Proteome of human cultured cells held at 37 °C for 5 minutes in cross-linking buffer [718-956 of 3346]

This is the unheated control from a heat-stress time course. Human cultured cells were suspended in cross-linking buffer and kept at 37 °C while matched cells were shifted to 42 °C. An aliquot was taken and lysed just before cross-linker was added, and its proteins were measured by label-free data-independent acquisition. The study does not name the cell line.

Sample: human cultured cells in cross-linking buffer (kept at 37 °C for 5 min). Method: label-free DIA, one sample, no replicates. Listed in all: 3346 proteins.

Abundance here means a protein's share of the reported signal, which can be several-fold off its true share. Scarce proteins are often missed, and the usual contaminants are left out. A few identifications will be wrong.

{"rank": 718, "gene": "IGF2BP2", "accession": "Q9Y6M1", "abundance (%)": 0.023}
{"rank": 719, "gene": "RNH1", "accession": "P13489", "abundance (%)": 0.023}
{"rank": 720, "gene": "NDUFA9", "accession": "Q16795", "abundance (%)": 0.023}
{"rank": 721, "gene": "PLRG1", "accession": "O43660", "abundance (%)": 0.023}
{"rank": 722, "gene": "MCM4", "accession": "P33991", "abundance (%)": 0.023}
{"rank": 723, "gene": "ATP2A1/ATP2A2", "accession": "O14983", "abundance (%)": 0.023}
{"rank": 724, "gene": "JUP", "accession": "P14923", "abundance (%)": 0.023}
{"rank": 725, "gene": "RTN4", "accession": "Q9NQC3", "abundance (%)": 0.023}
{"rank": 726, "gene": "FLNC", "accession": "Q14315", "abundance (%)": 0.023}
{"rank": 727, "gene": "KHDRBS1", "accession": "Q07666", "abundance (%)": 0.023}
{"rank": 728, "gene": "GDI2", "accession": "P50395", "abundance (%)": 0.023}
{"rank": 729, "gene": "PYGL", "accession": "P06737", "abundance (%)": 0.023}
{"rank": 730, "gene": "APRT", "accession": "P07741", "abundance (%)": 0.023}
{"rank": 731, "gene": "EMC1", "accession": "Q8N766", "abundance (%)": 0.023}
{"rank": 732, "gene": "STRAP", "accession": "Q9Y3F4", "abundance (%)": 0.023}
{"rank": 733, "gene": "CCAR2", "accession": "Q8N163", "abundance (%)": 0.023}
{"rank": 734, "gene": "RTCB", "accession": "Q9Y3I0", "abundance (%)": 0.023}
{"rank": 735, "gene": "ACTR2", "accession": "P61160", "abundance (%)": 0.023}
{"rank": 736, "gene": "ASPH", "accession": "Q12797", "abundance (%)": 0.022}
{"rank": 737, "gene": "SEC16A", "accession": "O15027", "abundance (%)": 0.022}
{"rank": 738, "gene": "FAU", "accession": "P62861", "abundance (%)": 0.022}
{"rank": 739, "gene": "GAA", "accession": "P10253", "abundance (%)": 0.022}
{"rank": 740, "gene": "HIBADH", "accession": "P31937", "abundance (%)": 0.022}
{"rank": 741, "gene": "GNAI2/GNAT1/GNAT3/…", "accession": "P04899", "abundance (%)": 0.022}
{"rank": 742, "gene": "CAD", "accession": "P27708", "abundance (%)": 0.022}
{"rank": 743, "gene": "RANGAP1", "accession": "P46060", "abundance (%)": 0.022}
{"rank": 744, "gene": "NUBP2", "accession": "Q9Y5Y2", "abundance (%)": 0.022}
{"rank": 745, "gene": "GIGYF2", "accession": "Q6Y7W6", "abundance (%)": 0.022}
{"rank": 746, "gene": "FLOT2", "accession": "Q14254", "abundance (%)": 0.022}
{"rank": 747, "gene": "DKC1", "accession": "O60832", "abundance (%)": 0.022}
{"rank": 748, "gene": "GATD3", "accession": "P0DPI2", "abundance (%)": 0.022}
{"rank": 749, "gene": "GPX8", "accession": "Q8TED1", "abundance (%)": 0.022}
{"rank": 750, "gene": "WARS1", "accession": "P23381", "abundance (%)": 0.022}
{"rank": 751, "gene": "ANP32B", "accession": "Q92688", "abundance (%)": 0.022}
{"rank": 752, "gene": "DIAPH1", "accession": "O60610", "abundance (%)": 0.022}
{"rank": 753, "gene": "DNM1L", "accession": "O00429", "abundance (%)": 0.022}
{"rank": 754, "gene": "UBAP2L", "accession": "Q14157", "abundance (%)": 0.022}
{"rank": 755, "gene": "ZYX", "accession": "Q15942", "abundance (%)": 0.022}
{"rank": 756, "gene": "HSPA4L", "accession": "O95757", "abundance (%)": 0.022}
{"rank": 757, "gene": "RCC1", "accession": "P18754", "abundance (%)": 0.021}
{"rank": 758, "gene": "NDUFV2", "accession": "P19404", "abundance (%)": 0.021}
{"rank": 759, "gene": "RPS27/RPS27L", "accession": "P42677", "abundance (%)": 0.021}
{"rank": 760, "gene": "MPG", "accession": "P29372", "abundance (%)": 0.021}
{"rank": 761, "gene": "LIN7C", "accession": "Q9NUP9", "abundance (%)": 0.021}
{"rank": 762, "gene": "TSPAN13", "accession": "O95857", "abundance (%)": 0.021}
{"rank": 763, "gene": "CISD1", "accession": "Q9NZ45", "abundance (%)": 0.021}
{"rank": 764, "gene": "RNF20", "accession": "Q5VTR2", "abundance (%)": 0.021}
{"rank": 765, "gene": "POLD1", "accession": "P28340", "abundance (%)": 0.021}
{"rank": 766, "gene": "CAPZA2", "accession": "P47755", "abundance (%)": 0.021}
{"rank": 767, "gene": "TCERG1", "accession": "O14776", "abundance (%)": 0.021}
{"rank": 768, "gene": "ATP6V1A", "accession": "P38606", "abundance (%)": 0.021}
{"rank": 769, "gene": "ACOX1", "accession": "Q15067", "abundance (%)": 0.021}
{"rank": 770, "gene": "RCC2", "accession": "Q9P258", "abundance (%)": 0.021}
{"rank": 771, "gene": "LAP3", "accession": "P28838", "abundance (%)": 0.021}
{"rank": 772, "gene": "PCCA", "accession": "P05165", "abundance (%)": 0.021}
{"rank": 773, "gene": "AP2B1", "accession": "P63010", "abundance (%)": 0.021}
{"rank": 774, "gene": "PSMB6", "accession": "P28072", "abundance (%)": 0.021}
{"rank": 775, "gene": "EIF5A/EIF5A2/EIF5AL1", "accession": "P63241", "abundance (%)": 0.021}
{"rank": 776, "gene": "EHD4", "accession": "Q9H223", "abundance (%)": 0.021}
{"rank": 777, "gene": "PSMA2", "accession": "P25787", "abundance (%)": 0.021}
{"rank": 778, "gene": "PEBP1", "accession": "P30086", "abundance (%)": 0.021}
{"rank": 779, "gene": "GNB2", "accession": "P62879", "abundance (%)": 0.021}
{"rank": 780, "gene": "JAK1", "accession": "P23458", "abundance (%)": 0.021}
{"rank": 781, "gene": "NACA", "accession": "E9PAV3", "abundance (%)": 0.021}
{"rank": 782, "gene": "TARDBP", "accession": "Q13148", "abundance (%)": 0.021}
{"rank": 783, "gene": "GDA", "accession": "Q9Y2T3", "abundance (%)": 0.021}
{"rank": 784, "gene": "COX6C", "accession": "P09669", "abundance (%)": 0.02}
{"rank": 785, "gene": "GNA13/GNA12", "accession": "Q14344", "abundance (%)": 0.02}
{"rank": 786, "gene": "RRP1B", "accession": "Q14684", "abundance (%)": 0.02}
{"rank": 787, "gene": "GYS1", "accession": "P13807", "abundance (%)": 0.02}
{"rank": 788, "gene": "TIMM9", "accession": "Q9Y5J7", "abundance (%)": 0.02}
{"rank": 789, "gene": "AP2A2", "accession": "O94973", "abundance (%)": 0.02}
{"rank": 790, "gene": "ADAR", "accession": "P55265", "abundance (%)": 0.02}
{"rank": 791, "gene": "IKBKG", "accession": "Q9Y6K9", "abundance (%)": 0.02}
{"rank": 792, "gene": "CAPG", "accession": "P40121", "abundance (%)": 0.02}
{"rank": 793, "gene": "COX7A2", "accession": "P14406", "abundance (%)": 0.02}
{"rank": 794, "gene": "CLPTM1L", "accession": "Q96KA5", "abundance (%)": 0.02}
{"rank": 795, "gene": "SDHB", "accession": "P21912", "abundance (%)": 0.02}
{"rank": 796, "gene": "HEXB", "accession": "P07686", "abundance (%)": 0.02}
{"rank": 797, "gene": "DPYSL2", "accession": "Q16555", "abundance (%)": 0.02}
{"rank": 798, "gene": "CAPZB", "accession": "P47756", "abundance (%)": 0.02}
{"rank": 799, "gene": "DYNLRB1", "accession": "Q9NP97", "abundance (%)": 0.02}
{"rank": 800, "gene": "RBM39", "accession": "Q14498", "abundance (%)": 0.02}
{"rank": 801, "gene": "FTSJ3", "accession": "Q8IY81", "abundance (%)": 0.02}
{"rank": 802, "gene": "SRP68", "accession": "Q9UHB9", "abundance (%)": 0.02}
{"rank": 803, "gene": "LETM1", "accession": "O95202", "abundance (%)": 0.02}
{"rank": 804, "gene": "DDX18", "accession": "Q9NVP1", "abundance (%)": 0.02}
{"rank": 805, "gene": "NUP62", "accession": "P37198", "abundance (%)": 0.02}
{"rank": 806, "gene": "MGST1", "accession": "P10620", "abundance (%)": 0.02}
{"rank": 807, "gene": "TMED9", "accession": "Q9BVK6", "abundance (%)": 0.02}
{"rank": 808, "gene": "ATP5PB", "accession": "P24539", "abundance (%)": 0.02}
{"rank": 809, "gene": "UQCRH", "accession": "P07919", "abundance (%)": 0.02}
{"rank": 810, "gene": "MYL12A/MYL12B", "accession": "P19105", "abundance (%)": 0.02}
{"rank": 811, "gene": "RAP1A/RAP1B", "accession": "P62834", "abundance (%)": 0.02}
{"rank": 812, "gene": "GAPVD1", "accession": "Q14C86", "abundance (%)": 0.02}
{"rank": 813, "gene": "CDC42", "accession": "P60953", "abundance (%)": 0.02}
{"rank": 814, "gene": "SF3B6", "accession": "Q9Y3B4", "abundance (%)": 0.02}
{"rank": 815, "gene": "XPO1", "accession": "O14980", "abundance (%)": 0.02}
{"rank": 816, "gene": "PRPF4", "accession": "O43172", "abundance (%)": 0.02}
{"rank": 817, "gene": "PHIP", "accession": "Q8WWQ0", "abundance (%)": 0.019}
{"rank": 818, "gene": "HLA-A/HLA-H/HLA-E/…", "accession": "P04439", "abundance (%)": 0.019}
{"rank": 819, "gene": "ETFDH", "accession": "Q16134", "abundance (%)": 0.019}
{"rank": 820, "gene": "ALYREF", "accession": "Q86V81", "abundance (%)": 0.019}
{"rank": 821, "gene": "ACSF3", "accession": "Q4G176", "abundance (%)": 0.019}
{"rank": 822, "gene": "NUP88", "accession": "Q99567", "abundance (%)": 0.019}
{"rank": 823, "gene": "CLUH", "accession": "O75153", "abundance (%)": 0.019}
{"rank": 824, "gene": "ATAD3B/ATAD3A", "accession": "Q5T9A4", "abundance (%)": 0.019}
{"rank": 825, "gene": "EIF2S3", "accession": "P41091", "abundance (%)": 0.019}
{"rank": 826, "gene": "SLC25A24", "accession": "Q6NUK1", "abundance (%)": 0.019}
{"rank": 827, "gene": "PAPSS1/PAPSS2", "accession": "O43252", "abundance (%)": 0.019}
{"rank": 828, "gene": "DHCR24", "accession": "Q15392", "abundance (%)": 0.019}
{"rank": 829, "gene": "PPP1R13L", "accession": "Q8WUF5", "abundance (%)": 0.019}
{"rank": 830, "gene": "SRPRA", "accession": "P08240", "abundance (%)": 0.019}
{"rank": 831, "gene": "EIF6", "accession": "P56537", "abundance (%)": 0.019}
{"rank": 832, "gene": "NCLN", "accession": "Q969V3", "abundance (%)": 0.019}
{"rank": 833, "gene": "ACOT13", "accession": "Q9NPJ3", "abundance (%)": 0.019}
{"rank": 834, "gene": "VASP", "accession": "P50552", "abundance (%)": 0.019}
{"rank": 835, "gene": "TTLL12", "accession": "Q14166", "abundance (%)": 0.019}
{"rank": 836, "gene": "DDX3X", "accession": "O00571", "abundance (%)": 0.019}
{"rank": 837, "gene": "RPS20", "accession": "P60866", "abundance (%)": 0.019}
{"rank": 838, "gene": "UBE2N/UBE2NL", "accession": "P61088", "abundance (%)": 0.019}
{"rank": 839, "gene": "GMPS", "accession": "P49915", "abundance (%)": 0.019}
{"rank": 840, "gene": "LSS", "accession": "P48449", "abundance (%)": 0.018}
{"rank": 841, "gene": "AP3S1", "accession": "Q92572", "abundance (%)": 0.018}
{"rank": 842, "gene": "CTTN", "accession": "Q14247", "abundance (%)": 0.018}
{"rank": 843, "gene": "EIF4G3/EIF4G1", "accession": "O43432", "abundance (%)": 0.018}
{"rank": 844, "gene": "MYH10", "accession": "P35580", "abundance (%)": 0.018}
{"rank": 845, "gene": "NUDC", "accession": "Q9Y266", "abundance (%)": 0.018}
{"rank": 846, "gene": "PRPF6", "accession": "O94906", "abundance (%)": 0.018}
{"rank": 847, "gene": "SARS1", "accession": "P49591", "abundance (%)": 0.018}
{"rank": 848, "gene": "LARP1", "accession": "Q6PKG0", "abundance (%)": 0.018}
{"rank": 849, "gene": "ATAD3C/ATAD3B", "accession": "Q5T2N8", "abundance (%)": 0.018}
{"rank": 850, "gene": "ATAD1", "accession": "Q8NBU5", "abundance (%)": 0.018}
{"rank": 851, "gene": "GBA1", "accession": "P04062", "abundance (%)": 0.018}
{"rank": 852, "gene": "SAR1A", "accession": "Q9NR31", "abundance (%)": 0.018}
{"rank": 853, "gene": "ACAD9", "accession": "Q9H845", "abundance (%)": 0.018}
{"rank": 854, "gene": "ACO1", "accession": "P21399", "abundance (%)": 0.018}
{"rank": 855, "gene": "TMCO1", "accession": "Q9UM00", "abundance (%)": 0.018}
{"rank": 856, "gene": "SLC27A2", "accession": "O14975", "abundance (%)": 0.018}
{"rank": 857, "gene": "U2AF1", "accession": "Q01081", "abundance (%)": 0.018}
{"rank": 858, "gene": "SERPINB6", "accession": "P35237", "abundance (%)": 0.018}
{"rank": 859, "gene": "NUP205", "accession": "Q92621", "abundance (%)": 0.018}
{"rank": 860, "gene": "CD55", "accession": "P08174", "abundance (%)": 0.018}
{"rank": 861, "gene": "MRPL12", "accession": "P52815", "abundance (%)": 0.018}
{"rank": 862, "gene": "SARS2", "accession": "Q9NP81", "abundance (%)": 0.018}
{"rank": 863, "gene": "PFKL", "accession": "P17858", "abundance (%)": 0.018}
{"rank": 864, "gene": "SERBP1", "accession": "Q8NC51", "abundance (%)": 0.018}
{"rank": 865, "gene": "EIF5B", "accession": "O60841", "abundance (%)": 0.018}
{"rank": 866, "gene": "SNRPF", "accession": "P62306", "abundance (%)": 0.018}
{"rank": 867, "gene": "PLP2", "accession": "Q04941", "abundance (%)": 0.018}
{"rank": 868, "gene": "SNRPD2", "accession": "P62316", "abundance (%)": 0.018}
{"rank": 869, "gene": "HCFC1", "accession": "P51610", "abundance (%)": 0.018}
{"rank": 870, "gene": "PSMB4", "accession": "P28070", "abundance (%)": 0.018}
{"rank": 871, "gene": "GLB1", "accession": "P16278", "abundance (%)": 0.018}
{"rank": 872, "gene": "ERP44", "accession": "Q9BS26", "abundance (%)": 0.018}
{"rank": 873, "gene": "DDX47", "accession": "Q9H0S4", "abundance (%)": 0.018}
{"rank": 874, "gene": "SNU13", "accession": "P55769", "abundance (%)": 0.018}
{"rank": 875, "gene": "RGPD4/RGPD3/RGPD5/…", "accession": "Q7Z3J3", "abundance (%)": 0.018}
{"rank": 876, "gene": "PTPMT1", "accession": "Q8WUK0", "abundance (%)": 0.018}
{"rank": 877, "gene": "PRPSAP1", "accession": "Q14558", "abundance (%)": 0.018}
{"rank": 878, "gene": "THRAP3", "accession": "Q9Y2W1", "abundance (%)": 0.017}
{"rank": 879, "gene": "ERAP1", "accession": "Q9NZ08", "abundance (%)": 0.017}
{"rank": 880, "gene": "PSME3", "accession": "P61289", "abundance (%)": 0.017}
{"rank": 881, "gene": "SSB", "accession": "P05455", "abundance (%)": 0.017}
{"rank": 882, "gene": "DDX23", "accession": "Q9BUQ8", "abundance (%)": 0.017}
{"rank": 883, "gene": "RFC2", "accession": "P35250", "abundance (%)": 0.017}
{"rank": 884, "gene": "TXNDC12", "accession": "O95881", "abundance (%)": 0.017}
{"rank": 885, "gene": "TTC1", "accession": "Q99614", "abundance (%)": 0.017}
{"rank": 886, "gene": "ARPC3", "accession": "O15145", "abundance (%)": 0.017}
{"rank": 887, "gene": "STRBP", "accession": "Q96SI9", "abundance (%)": 0.017}
{"rank": 888, "gene": "CPNE3", "accession": "O75131", "abundance (%)": 0.017}
{"rank": 889, "gene": "PRPF3", "accession": "O43395", "abundance (%)": 0.017}
{"rank": 890, "gene": "SF3A3", "accession": "Q12874", "abundance (%)": 0.017}
{"rank": 891, "gene": "NPC2", "accession": "P61916", "abundance (%)": 0.017}
{"rank": 892, "gene": "NDUFA13", "accession": "Q9P0J0", "abundance (%)": 0.017}
{"rank": 893, "gene": "RRP12", "accession": "Q5JTH9", "abundance (%)": 0.017}
{"rank": 894, "gene": "TOMM22", "accession": "Q9NS69", "abundance (%)": 0.017}
{"rank": 895, "gene": "PUS1", "accession": "Q9Y606", "abundance (%)": 0.017}
{"rank": 896, "gene": "SRP72", "accession": "O76094", "abundance (%)": 0.017}
{"rank": 897, "gene": "NDUFS8", "accession": "O00217", "abundance (%)": 0.017}
{"rank": 898, "gene": "PSMD6", "accession": "Q15008", "abundance (%)": 0.017}
{"rank": 899, "gene": "LASP1", "accession": "Q14847", "abundance (%)": 0.017}
{"rank": 900, "gene": "NDUFS3", "accession": "O75489", "abundance (%)": 0.017}
{"rank": 901, "gene": "BAG2", "accession": "O95816", "abundance (%)": 0.017}
{"rank": 902, "gene": "PTPN1", "accession": "P18031", "abundance (%)": 0.017}
{"rank": 903, "gene": "SAR1B/SAR1A", "accession": "Q9Y6B6", "abundance (%)": 0.017}
{"rank": 904, "gene": "ZFR", "accession": "Q96KR1", "abundance (%)": 0.017}
{"rank": 905, "gene": "TOP2B/TOP2A", "accession": "Q02880", "abundance (%)": 0.017}
{"rank": 906, "gene": "MANF", "accession": "P55145", "abundance (%)": 0.017}
{"rank": 907, "gene": "SLC25A22", "accession": "Q9H936", "abundance (%)": 0.017}
{"rank": 908, "gene": "CCDC47", "accession": "Q96A33", "abundance (%)": 0.017}
{"rank": 909, "gene": "TBL3", "accession": "Q12788", "abundance (%)": 0.017}
{"rank": 910, "gene": "MSH2", "accession": "P43246", "abundance (%)": 0.017}
{"rank": 911, "gene": "SHMT1", "accession": "P34896", "abundance (%)": 0.017}
{"rank": 912, "gene": "B2M", "accession": "P61769", "abundance (%)": 0.017}
{"rank": 913, "gene": "SLC25A10", "accession": "Q9UBX3", "abundance (%)": 0.017}
{"rank": 914, "gene": "OCIAD1", "accession": "Q9NX40", "abundance (%)": 0.017}
{"rank": 915, "gene": "PSIP1/HDGFL2/HDGF/…", "accession": "O75475", "abundance (%)": 0.017}
{"rank": 916, "gene": "UCHL5", "accession": "Q9Y5K5", "abundance (%)": 0.017}
{"rank": 917, "gene": "HMGB1", "accession": "P09429", "abundance (%)": 0.017}
{"rank": 918, "gene": "TBCA", "accession": "O75347", "abundance (%)": 0.017}
{"rank": 919, "gene": "PDPR", "accession": "Q8NCN5", "abundance (%)": 0.016}
{"rank": 920, "gene": "LRBA", "accession": "P50851", "abundance (%)": 0.016}
{"rank": 921, "gene": "NUP153", "accession": "P49790", "abundance (%)": 0.016}
{"rank": 922, "gene": "P4HA1", "accession": "P13674", "abundance (%)": 0.016}
{"rank": 923, "gene": "TFAM", "accession": "Q00059", "abundance (%)": 0.016}
{"rank": 924, "gene": "DENND4C", "accession": "Q5VZ89", "abundance (%)": 0.016}
{"rank": 925, "gene": "SLC1A5", "accession": "Q15758", "abundance (%)": 0.016}
{"rank": 926, "gene": "ENAH", "accession": "Q8N8S7", "abundance (%)": 0.016}
{"rank": 927, "gene": "RRS1", "accession": "Q15050", "abundance (%)": 0.016}
{"rank": 928, "gene": "RPL28", "accession": "P46779", "abundance (%)": 0.016}
{"rank": 929, "gene": "ABCD1", "accession": "P33897", "abundance (%)": 0.016}
{"rank": 930, "gene": "ELAC2", "accession": "Q9BQ52", "abundance (%)": 0.016}
{"rank": 931, "gene": "SACM1L", "accession": "Q9NTJ5", "abundance (%)": 0.016}
{"rank": 932, "gene": "EIF3I", "accession": "Q13347", "abundance (%)": 0.016}
{"rank": 933, "gene": "UBLCP1", "accession": "Q8WVY7", "abundance (%)": 0.016}
{"rank": 934, "gene": "NDUFAF2", "accession": "Q8N183", "abundance (%)": 0.016}
{"rank": 935, "gene": "VPS35", "accession": "Q96QK1", "abundance (%)": 0.016}
{"rank": 936, "gene": "CUTA", "accession": "O60888", "abundance (%)": 0.016}
{"rank": 937, "gene": "APEX1", "accession": "P27695", "abundance (%)": 0.016}
{"rank": 938, "gene": "PPP2CB/PPP2CA", "accession": "P62714", "abundance (%)": 0.016}
{"rank": 939, "gene": "NIPSNAP1", "accession": "Q9BPW8", "abundance (%)": 0.016}
{"rank": 940, "gene": "PPME1", "accession": "Q9Y570", "abundance (%)": 0.016}
{"rank": 941, "gene": "HNRNPA0", "accession": "Q13151", "abundance (%)": 0.016}
{"rank": 942, "gene": "PSMD12", "accession": "O00232", "abundance (%)": 0.016}
{"rank": 943, "gene": "TNPO2/TNPO1", "accession": "O14787", "abundance (%)": 0.016}
{"rank": 944, "gene": "SERPINB1", "accession": "P30740", "abundance (%)": 0.016}
{"rank": 945, "gene": "GSTO1", "accession": "P78417", "abundance (%)": 0.016}
{"rank": 946, "gene": "EXD2", "accession": "Q9NVH0", "abundance (%)": 0.016}
{"rank": 947, "gene": "FDXR", "accession": "P22570", "abundance (%)": 0.016}
{"rank": 948, "gene": "KPNA6/KPNA5", "accession": "O60684", "abundance (%)": 0.016}
{"rank": 949, "gene": "PES1", "accession": "O00541", "abundance (%)": 0.016}
{"rank": 950, "gene": "SLTM", "accession": "Q9NWH9", "abundance (%)": 0.016}
{"rank": 951, "gene": "IGF2R", "accession": "P11717", "abundance (%)": 0.016}
{"rank": 952, "gene": "PNPT1", "accession": "Q8TCS8", "abundance (%)": 0.016}
{"rank": 953, "gene": "WDR43", "accession": "Q15061", "abundance (%)": 0.016}
{"rank": 954, "gene": "FAM120A", "accession": "Q9NZB2", "abundance (%)": 0.016}
{"rank": 955, "gene": "IMPDH1", "accession": "P20839", "abundance (%)": 0.016}
{"rank": 956, "gene": "NARS1", "accession": "O43776", "abundance (%)": 0.016}